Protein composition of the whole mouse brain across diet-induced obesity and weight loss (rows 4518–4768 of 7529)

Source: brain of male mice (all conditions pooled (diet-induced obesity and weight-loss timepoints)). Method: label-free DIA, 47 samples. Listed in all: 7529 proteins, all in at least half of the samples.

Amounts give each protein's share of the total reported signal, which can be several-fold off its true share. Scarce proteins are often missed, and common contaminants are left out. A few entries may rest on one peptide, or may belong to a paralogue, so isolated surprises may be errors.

* Isg15 (Ubiquitin-like protein ISG15) [Q64339] [11 ppm]
* Q9CYI0 (Protein Njmu-R1) [11 ppm]
* Rdh13 (Retinol dehydrogenase 13) [Q8CEE7] [11 ppm]
* Lrfn4 (Leucine-rich repeat and fibronectin type-III domain-containing protein 4) [Q80XU8] [11 ppm]
* Spred2 (Sprouty-related, EVH1 domain-containing protein 2) [Q924S7] [11 ppm]
* Irgm1 (Immunity-related GTPase family M protein 1) [Q60766] [11 ppm]
* Lima1 (LIM domain and actin-binding protein 1) [Q9ERG0] [11 ppm]
* Lsm14a (Protein LSM14 homolog A) [Q8K2F8] [11 ppm]
* Degs1 (Sphingolipid delta(4)-desaturase DES1) [O09005] [11 ppm]
* Romo1 (Reactive oxygen species modulator 1) [P60603] [11 ppm]
* Pcif1 (mRNA (2'-O-methyladenosine-N(6)-)-methyltransferase) [P59114] [11 ppm]
* Decr2 (Peroxisomal 2,4-dienoyl-CoA reductase [(3E)-enoyl-CoA-producing]) [Q9WV68] [11 ppm]
* Lhpp (Phospholysine phosphohistidine inorganic pyrophosphate phosphatase) [Q9D7I5] [11 ppm]
* Nucb2 (Nucleobindin-2) [P81117] [11 ppm]
* Hmgcs2 (Hydroxymethylglutaryl-CoA synthase, mitochondrial) [P54869] [11 ppm]
* Gpc5 (Glypican-5) [Q8CAL5] [11 ppm]
* Ctnna3 (Catenin alpha-3) [Q65CL1] [11 ppm]
* Ag2 (Uncharacterized protein C11orf96 homolog) [Q3UPL5] [11 ppm]
* Hopx (Homeodomain-only protein) [Q8R1H0] [11 ppm]
* Cdk11b (Cyclin-dependent kinase 11B) [P24788] [11 ppm]
* Dynlt3 (Dynein light chain Tctex-type 3) [P56387] [11 ppm]
* Jph3 (Junctophilin-3) [Q9ET77] [11 ppm]
* Mtmr3 (Phosphatidylinositol-3,5-bisphosphate 3-phosphatase MTMR3) [Q8K296] [11 ppm]
* Use1 (Vesicle transport protein USE1) [Q9CQ56] [11 ppm]
* Psen2 (Presenilin-2) [Q61144] [11 ppm]
* Ubxn4 (UBX domain-containing protein 4) [Q8VCH8] [11 ppm]
* Alpl (Alkaline phosphatase, tissue-nonspecific isozyme) [P09242] [11 ppm]
* Zranb2 (Zinc finger Ran-binding domain-containing protein 2) [Q9R020] [11 ppm]
* Crot (Peroxisomal carnitine O-octanoyltransferase) [Q9DC50] [11 ppm]
* Tmem106b (Transmembrane protein 106B) [Q80X71] [11 ppm]
* Ugt8 (2-hydroxyacylsphingosine 1-beta-galactosyltransferase) [Q64676] [11 ppm]
* Cox17 (Cytochrome c oxidase copper chaperone) [P56394] [11 ppm]
* Frmd8 (FERM domain-containing protein 8) [Q3UFK8] [11 ppm]
* Arsg (Arylsulfatase G) [Q3TYD4] [11 ppm]
* Srsf9 (Serine/arginine-rich splicing factor 9) [Q9D0B0] [11 ppm]
* Cars2 (Probable cysteine--tRNA ligase, mitochondrial) [Q8BYM8] [11 ppm]
* Tanc1 (Protein TANC1) [Q0VGY8] [11 ppm]
* Pdcd4 (Programmed cell death protein 4) [Q61823] [11 ppm]
* Pde8a (High affinity cAMP-specific and IBMX-insensitive 3',5'-cyclic phosphodiesterase 8A) [O88502] [11 ppm]
* Rbm26 (RNA-binding protein 26) [Q6NZN0] [11 ppm]
* Nup58 (Nucleoporin p58/p45) [Q8R332] [11 ppm]
* Zc3h15 (Zinc finger CCCH domain-containing protein 15) [Q3TIV5] [11 ppm]
* Ablim3 (Actin-binding LIM protein 3) [Q69ZX8] [11 ppm]
* Septin10 (Septin-10) [Q8C650] [11 ppm]
* Cntnap5a (Contactin-associated protein like 5-1) [Q0V8T9] [11 ppm]
* Cnot3 (CCR4-NOT transcription complex subunit 3) [Q8K0V4] [11 ppm]
* Mrps17 (Small ribosomal subunit protein uS17m) [Q9CQE3] [11 ppm]
* Nxf1 (Nuclear RNA export factor 1) [Q99JX7] [11 ppm]
* Mrpl10 (Large ribosomal subunit protein uL10m) [Q3TBW2] [11 ppm]
* Aup1 (Lipid droplet-regulating VLDL assembly factor AUP1) [P70295] [11 ppm]
* Elovl4 (Very long chain fatty acid elongase 4) [Q9EQC4] [11 ppm]
* Adgrl2 (Adhesion G protein-coupled receptor L2) [Q8JZZ7] [11 ppm]
* Wdr20 (WD repeat-containing protein 20) [Q9D5R2] [11 ppm]
* Steap2 (Metalloreductase STEAP2) [Q8BWB6] [11 ppm]
* Abcd2 (ATP-binding cassette sub-family D member 2) [Q61285] [11 ppm]
* Slc24a3 (Sodium/potassium/calcium exchanger 3) [Q99PD7] [11 ppm]
* Tbl2 (Transducin beta-like protein 2) [Q9R099] [11 ppm]
* Faim (Fas apoptotic inhibitory molecule 1) [Q9WUD8] [11 ppm]
* Bet1 (BET1 homolog) [O35623] [11 ppm]
* Cds1 (Phosphatidate cytidylyltransferase 1) [P98191] [11 ppm]
* Srrm1 (Serine/arginine repetitive matrix protein 1) [Q52KI8] [11 ppm]
* Armh3 (Armadillo-like helical domain-containing protein 3) [Q6PD19] [11 ppm]
* Sntb1 (Beta-1-syntrophin) [Q99L88] [11 ppm]
* Slc25a44 (Solute carrier family 25 member 44) [Q8BGF9] [11 ppm]
* Gprasp2 (G-protein coupled receptor-associated sorting protein 2) [Q8BUY8] [11 ppm]
* Josd2 (Josephin-2) [Q9CR30] [11 ppm]
* Urm1 (Ubiquitin-related modifier 1) [Q9D2P4] [11 ppm]
* Tgfbrap1 (Transforming growth factor-beta receptor-associated protein 1) [Q3UR70] [11 ppm]
* Wrnip1 (ATPase WRNIP1) [Q91XU0] [11 ppm]
* Ubr7 (Putative E3 ubiquitin-protein ligase UBR7) [Q8BU04] [11 ppm]
* Ccdc91 (Coiled-coil domain-containing protein 91) [Q9D8L5] [11 ppm]
* Tma7 (Translation machinery-associated protein 7) [Q8K003] [11 ppm]
* Sugct (Succinyl-CoA:glutarate CoA-transferase) [Q7TNE1] [11 ppm]
* Bmerb1 (bMERB domain-containing protein 1) [Q8R1Y2] [11 ppm]
* Cyp51a1 (Lanosterol 14-alpha demethylase) [Q8K0C4] [11 ppm]
* Hax1 (HCLS1-associated protein X-1) [O35387] [11 ppm]
* Efnb2 (Ephrin-B2) [P52800] [11 ppm]
* Dnajc3 (DnaJ homolog subfamily C member 3) [Q91YW3] [11 ppm]
* Kcnj3 (G protein-activated inward rectifier potassium channel 1) [P63250] [11 ppm]
* Mug1 (Murinoglobulin-1) [P28665] [11 ppm]
* Anapc1 (Anaphase-promoting complex subunit 1) [P53995] [11 ppm]
* Wsb2 (WD repeat and SOCS box-containing protein 2) [O54929] [11 ppm]
* Smarcal1 (SWI/SNF-related matrix-associated actin-dependent regulator of chromatin subfamily A-like protein 1) [Q8BJL0] [11 ppm]
* Mrpl28 (Large ribosomal subunit protein bL28m) [Q9D1B9] [11 ppm]
* Xpnpep3 (Xaa-Pro aminopeptidase 3) [B7ZMP1] [11 ppm]
* Tbc1d7 (TBC1 domain family member 7) [Q9D0K0] [11 ppm]
* Gldc (Glycine dehydrogenase (decarboxylating), mitochondrial) [Q91W43] [11 ppm]
* Zfyve21 (Zinc finger FYVE domain-containing protein 21) [Q8VCM3] [11 ppm]
* Nfyb (Nuclear transcription factor Y subunit beta) [P63139] [11 ppm]
* Rbm10 (RNA-binding protein 10) [Q99KG3] [11 ppm]
* Mzt2 (Mitotic-spindle organizing protein 2) [Q9CQ25] [11 ppm]
* Larp4b (La-related protein 4B) [Q6A0A2] [11 ppm]
* Glmn (Glomulin) [Q8BZM1] [11 ppm]
* Cstf3 (Cleavage stimulation factor subunit 3) [Q99LI7] [11 ppm]
* Pianp (PILR alpha-associated neural protein) [Q6P1B3] [10 ppm]
* Slc27a2 (Long-chain fatty acid transport protein 2) [O35488] [10 ppm]
* Tmem87a (Transmembrane protein 87A) [Q8BXN9] [10 ppm]
* Cnnm4 (Metal transporter CNNM4) [Q69ZF7] [10 ppm]
* Tmem192 (Transmembrane protein 192) [Q9CXT7] [10 ppm]
* Rbms1 (RNA-binding motif, single-stranded-interacting protein 1) [Q91W59] [10 ppm]
* Txndc15 (Thioredoxin domain-containing protein 15) [Q6P6J9] [10 ppm]
* Hs1bp3 (HCLS1-binding protein 3) [Q3TC93] [10 ppm]
* Prkg1 (cGMP-dependent protein kinase 1) [P0C605] [10 ppm]
* Enpp5 (Ectonucleotide pyrophosphatase/phosphodiesterase family member 5) [Q9EQG7] [10 ppm]
* Cep104 (Centrosomal protein of 104 kDa) [Q80V31] [10 ppm]
* Crebbp (Histone lysine acetyltransferase CREBBP) [P45481] [10 ppm]
* Lsm14b (Protein LSM14 homolog B) [Q8CGC4] [10 ppm]
* Mios (GATOR2 complex protein MIOS) [Q8VE19] [10 ppm]
* Tdrp (Testis development-related protein) [Q8C5P7] [10 ppm]
* Btf3 (Transcription factor BTF3) [Q64152] [10 ppm]
* Cebpzos (Protein CEBPZOS) [Q8BTE5] [10 ppm]
* Mrpl22 (Large ribosomal subunit protein uL22m) [Q8BU88] [10 ppm]
* Stat5b (Signal transducer and activator of transcription 5B) [P42232] [10 ppm]
* Itpr2 (Inositol 1,4,5-trisphosphate-gated calcium channel ITPR2) [Q9Z329] [10 ppm]
* Dusp28 (Dual specificity phosphatase 28) [Q8BTR5] [10 ppm]
* Pelp1 (Proline-, glutamic acid- and leucine-rich protein 1) [Q9DBD5] [10 ppm]
* Spon1 (Spondin-1) [Q8VCC9] [10 ppm]
* Brinp2 (BMP/retinoic acid-inducible neural-specific protein 2) [Q6DFY8] [10 ppm]
* Clptm1l (Lipid scramblase CLPTM1L) [Q8BXA5] [10 ppm]
* Q8VE95 (UPF0598 protein C8orf82 homolog) [10 ppm]
* Elp6 (Elongator complex protein 6) [Q8BK75] [10 ppm]
* Prkag1 (5'-AMP-activated protein kinase subunit gamma-1) [O54950] [10 ppm]
* Nup133 (Nuclear pore complex protein Nup133) [Q8R0G9] [10 ppm]
* Pik3r2 (Phosphatidylinositol 3-kinase regulatory subunit beta) [O08908] [10 ppm]
* Trrap (Transformation/transcription domain-associated protein) [Q80YV3] [10 ppm]
* Sez6 (Seizure protein 6) [Q7TSK2] [10 ppm]
* Ctu2 (Cytoplasmic tRNA 2-thiolation protein 2) [Q3U308] [10 ppm]
* Eif2b1 (Translation initiation factor eIF2B subunit alpha) [Q99LC8] [10 ppm]
* Rnf185 (E3 ubiquitin-protein ligase RNF185) [Q91YT2] [10 ppm]
* Ssu72 (RNA polymerase II subunit A C-terminal domain phosphatase SSU72) [Q9CY97] [10 ppm]
* Fzd7/Fzd2 (Frizzled-7) [Q61090] [10 ppm]
* Jmy (Junction-mediating and -regulatory protein) [Q9QXM1] [10 ppm]
* Rps6kc1 (Ribosomal protein S6 kinase delta-1) [Q8BLK9] [10 ppm]
* Cyth3 (Cytohesin-3) [O08967] [10 ppm]
* Tmcc1 (Transmembrane and coiled-coil domains protein 1) [Q69ZZ6] [10 ppm]
* Ttc5 (Tetratricopeptide repeat protein 5) [Q99LG4] [10 ppm]
* Acy3 (N-acyl-aromatic-L-amino acid amidohydrolase (carboxylate-forming)) [Q91XE4] [10 ppm]
* Nubpl (Iron-sulfur cluster transfer protein NUBPL) [Q9CWD8] [10 ppm]
* Map4k3 (Mitogen-activated protein kinase kinase kinase kinase 3) [Q99JP0] [10 ppm]
* Grip1 (Glutamate receptor-interacting protein 1) [Q925T6] [10 ppm]
* Mrpl19 (Large ribosomal subunit protein bL19m) [Q9D338] [10 ppm]
* Nfix (Nuclear factor 1 X-type) [P70257] [10 ppm]
* Cd2ap (CD2-associated protein) [Q9JLQ0] [10 ppm]
* Rpl36a (Large ribosomal subunit protein eL42) [P83882] [10 ppm]
* Il33 (Interleukin-33) [Q8BVZ5] [10 ppm]
* Mest (Mesoderm-specific transcript protein) [Q07646] [10 ppm]
* Mtss1 (Protein MTSS 1) [Q8R1S4] [10 ppm]
* Znf638 (Zinc finger protein 638) [Q61464] [10 ppm]
* Cspg4 (Chondroitin sulfate proteoglycan 4) [Q8VHY0] [10 ppm]
* Jak1 (Tyrosine-protein kinase JAK1) [P52332] [10 ppm]
* Tmcc2 (Transmembrane and coiled-coil domains protein 2) [Q80W04] [10 ppm]
* Chmp7 (Charged multivesicular body protein 7) [Q8R1T1] [10 ppm]
* Man1a2 (Mannosyl-oligosaccharide 1,2-alpha-mannosidase IB) [P39098] [10 ppm]
* Galnt16 (Polypeptide N-acetylgalactosaminyltransferase 16) [Q9JJ61] [10 ppm]
* Lmtk2 (Serine/threonine-protein kinase LMTK2) [Q3TYD6] [10 ppm]
* Tmem135 (Transmembrane protein 135) [Q9CYV5] [10 ppm]
* Ids (Iduronate 2-sulfatase) [Q08890] [10 ppm]
* Gabra4 (Gamma-aminobutyric acid receptor subunit alpha-4) [Q9D6F4] [10 ppm]
* Npc2 (NPC intracellular cholesterol transporter 2) [Q9Z0J0] [10 ppm]
* Qrich1 (Transcriptional regulator QRICH1) [Q3UA37] [10 ppm]
* Smim8 (Small integral membrane protein 8) [Q9CQQ0] [10 ppm]
* Pbx1 (Pre-B-cell leukemia transcription factor 1) [P41778] [10 ppm]
* Cd44 (CD44 antigen) [P15379] [10 ppm]
* Itga1 (Integrin alpha-1) [Q3V3R4] [10 ppm]
* Acvr1b (Activin receptor type-1B) [Q61271] [10 ppm]
* Snx18 (Sorting nexin-18) [Q91ZR2] [10 ppm]
* Fkbp15 (FK506-binding protein 15) [Q6P9Q6] [10 ppm]
* Padi1 (Protein-arginine deiminase type-1) [Q9Z185] [10 ppm]
* Gal (Galanin peptides) [P47212] [10 ppm]
* Ppp4r2 (Serine/threonine-protein phosphatase 4 regulatory subunit 2) [Q0VGB7] [10 ppm]
* Ttyh2 (Protein tweety homolog 2) [Q3TH73] [10 ppm]
* Mpdz (Multiple PDZ domain protein) [Q8VBX6] [10 ppm]
* Arfgap3 (ADP-ribosylation factor GTPase-activating protein 3) [Q9D8S3] [10 ppm]
* Nlrx1 (NLR family member X1) [Q3TL44] [9.9 ppm]
* Nup107 (Nuclear pore complex protein Nup107) [Q8BH74] [9.9 ppm]
* Rbm15 (RNA-binding protein 15) [Q0VBL3] [9.9 ppm]
* S100a10 (Protein S100-A10) [P08207] [9.9 ppm]
* Smyd3 (Histone-lysine N-methyltransferase SMYD3) [Q9CWR2] [9.9 ppm]
* Abhd17a (Alpha/beta hydrolase domain-containing protein 17A) [Q99JW1] [9.9 ppm]
* Mkln1 (Muskelin) [O89050] [9.9 ppm]
* Adarb1 (Double-stranded RNA-specific editase 1) [Q91ZS8] [9.9 ppm]
* Scgb1c1 (Secretoglobin family 1C member 1) [Q7M742] [9.9 ppm]
* Ralyl (RNA-binding Raly-like protein) [Q8BTF8] [9.9 ppm]
* Asic1 (Acid-sensing ion channel 1) [Q6NXK8] [9.9 ppm]
* Ccdc50 (Coiled-coil domain-containing protein 50) [Q810U5] [9.9 ppm]
* Shf (SH2 domain-containing adapter protein F) [Q8CG80] [9.9 ppm]
* Trmt10c (tRNA methyltransferase 10 homolog C) [Q3UFY8] [9.9 ppm]
* Myl4 (Myosin light chain 4) [P09541] [9.9 ppm]
* Plekha1 (Pleckstrin homology domain-containing family A member 1) [Q8BUL6] [9.9 ppm]
* Ppig (Peptidyl-prolyl cis-trans isomerase G) [A2AR02] [9.9 ppm]
* Prrc2b (Protein PRRC2B) [Q7TPM1] [9.9 ppm]
* Cnnm1 (Metal transporter CNNM1) [Q0GA42] [9.9 ppm]
* Npepl1 (Probable aminopeptidase NPEPL1) [Q6NSR8] [9.9 ppm]
* Hook1 (Protein Hook homolog 1) [Q8BIL5] [9.8 ppm]
* Memo1 (Protein MEMO1) [Q91VH6] [9.8 ppm]
* Kndc1 (Kinase non-catalytic C-lobe domain-containing protein 1) [Q0KK55] [9.8 ppm]
* Snx9 (Sorting nexin-9) [Q91VH2] [9.8 ppm]
* Kif1b (Kinesin-like protein KIF1B) [Q60575] [9.8 ppm]
* Tac1 (Protachykinin-1) [P41539] [9.8 ppm]
* Arl10 (ADP-ribosylation factor-like protein 10) [Q9QXJ4] [9.8 ppm]
* Plekhh1 (Pleckstrin homology domain-containing family H member 1) [Q80TI1] [9.8 ppm]
* Gtf2b (Transcription initiation factor IIB) [P62915] [9.8 ppm]
* Snx32 (Sorting nexin-32) [Q80ZJ7] [9.8 ppm]
* Col18a1 (Collagen alpha-1(XVIII) chain) [P39061] [9.8 ppm]
* Gabra5 (Gamma-aminobutyric acid receptor subunit alpha-5) [Q8BHJ7] [9.8 ppm]
* Ehhadh (Peroxisomal bifunctional enzyme) [Q9DBM2] [9.8 ppm]
* Bop1 (Ribosome biogenesis protein BOP1) [P97452] [9.8 ppm]
* Pnpla6 (Patatin-like phospholipase domain-containing protein 6) [Q3TRM4] [9.8 ppm]
* Vamp3 (Vesicle-associated membrane protein 3) [P63024] [9.8 ppm]
* Scpep1 (Retinoid-inducible serine carboxypeptidase) [Q920A5] [9.8 ppm]
* Ncbp2 (Nuclear cap-binding protein subunit 2) [Q9CQ49] [9.7 ppm]
* Ccser2 (Serine-rich coiled-coil domain-containing protein 2) [Q3UHI0] [9.7 ppm]
* Mrpl41 (Large ribosomal subunit protein mL41) [Q9CQN7] [9.7 ppm]
* Mtpap (Poly(A) RNA polymerase, mitochondrial) [Q9D0D3] [9.7 ppm]
* Tmem50b (Transmembrane protein 50B) [Q9D1X9] [9.7 ppm]
* Tspan6 (Tetraspanin-6) [O70401] [9.7 ppm]
* Spag1 (Sperm-associated antigen 1) [Q80ZX8] [9.7 ppm]
* F11r (Junctional adhesion molecule A) [O88792] [9.7 ppm]
* Zc3h14 (Zinc finger CCCH domain-containing protein 14) [Q8BJ05] [9.7 ppm]
* Q6PIU9 (Uncharacterized protein FLJ45252 homolog) [9.7 ppm]
* P33monox (Putative monooxygenase p33MONOX) [Q9DBN4] [9.7 ppm]
* Cdkn2aip (CDKN2A-interacting protein) [Q8BI72] [9.7 ppm]
* Fbxo42 (F-box only protein 42) [Q6PDJ6] [9.7 ppm]
* Mrps18a (Large ribosomal subunit protein mL66) [Q99N85] [9.6 ppm]
* Slc8a3 (Sodium/calcium exchanger 3) [S4R2P9] [9.6 ppm]
* Prex2 (Phosphatidylinositol 3,4,5-trisphosphate-dependent Rac exchanger 2 protein) [Q3LAC4] [9.6 ppm]
* Mia2 (Melanoma inhibitory activity protein 2) [Q91ZV0] [9.6 ppm]
* Tmem245 (Transmembrane protein 245) [B1AZA5] [9.6 ppm]
* Krt18 (Keratin, type I cytoskeletal 18) [P05784] [9.6 ppm]
* Cdc42se1 (CDC42 small effector protein 1) [Q8BHL7] [9.6 ppm]
* Renbp (N-acylglucosamine 2-epimerase) [P82343] [9.6 ppm]
* Rmnd5a (E3 ubiquitin-protein ligase RMND5A) [Q80YQ8] [9.6 ppm]
* Sdsl (Serine dehydratase-like) [Q8R238] [9.6 ppm]
* Gopc (Golgi-associated PDZ and coiled-coil motif-containing protein) [Q8BH60] [9.6 ppm]
* Mrps33 (Small ribosomal subunit protein mS33) [Q9D2R8] [9.6 ppm]
* Flnc (Filamin-C) [Q8VHX6] [9.6 ppm]
* Pank1 (Pantothenate kinase 1) [Q8K4K6] [9.6 ppm]
* Iws1 (Protein IWS1 homolog) [Q8C1D8] [9.5 ppm]
* Nrf1 (Nuclear respiratory factor 1) [Q9WU00] [9.5 ppm]
* Ap3b1 (AP-3 complex subunit beta-1) [Q9Z1T1] [9.5 ppm]
* Chchd1 (Small ribosomal subunit protein mS37) [Q9CQA6] [9.5 ppm]
* Ubr2 (E3 ubiquitin-protein ligase UBR2) [Q6WKZ8] [9.5 ppm]
* Slc35b4 (Nucleotide sugar transporter SLC35B4) [Q8CIA5] [9.5 ppm]
* Ciao2b (Cytosolic iron-sulfur assembly component 2B) [Q9D187] [9.5 ppm]
* Slc5a7 (High affinity choline transporter 1) [Q8BGY9] [9.5 ppm]
* Pggt1b (Geranylgeranyl transferase type-1 subunit beta) [Q8BUY9] [9.5 ppm]
* Polr2e (DNA-directed RNA polymerases I, II, and III subunit RPABC1) [Q80UW8] [9.5 ppm]
* Ddx3y (ATP-dependent RNA helicase DDX3Y) [Q62095] [9.5 ppm]
* Kcnj11 (ATP-sensitive inward rectifier potassium channel 11) [Q61743] [9.5 ppm]
* Tmem143 (Transmembrane protein 143) [Q8VD26] [9.5 ppm]
* Nipbl (Nipped-B-like protein) [Q6KCD5] [9.5 ppm]